# Galphao – G protein alpha o subunit in Drosophila melanogaster [P16378]

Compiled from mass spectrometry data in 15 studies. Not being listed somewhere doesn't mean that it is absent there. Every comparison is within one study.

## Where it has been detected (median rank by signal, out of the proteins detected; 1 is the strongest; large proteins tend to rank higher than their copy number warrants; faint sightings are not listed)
• head  #100 of 4600 (4 studies, 62 to 180)
• prepupa  #1100 of 6900 (1 study)
• larva  #1000 of 5100 (2 studies, 780 to 1200)
• female reproductive tract  #670 of 1700 (1 study)
• whole body  #930 of 3100 (3 studies, 480 to 1000)
• male accessory gland  #640 of 1500 (1 study)
• flight muscle  #850 of 2200 (1 study)
• midgut  #970 of 1900 (2 studies, 890 to 1000)
• S2R+ cells  #1500 of 4200 (1 study)
• testis  #2500 of 5700 (1 study)

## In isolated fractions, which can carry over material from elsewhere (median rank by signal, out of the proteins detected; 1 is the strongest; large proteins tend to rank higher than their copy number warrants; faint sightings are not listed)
• brain, mitochondria  #81 of 2000 (1 study)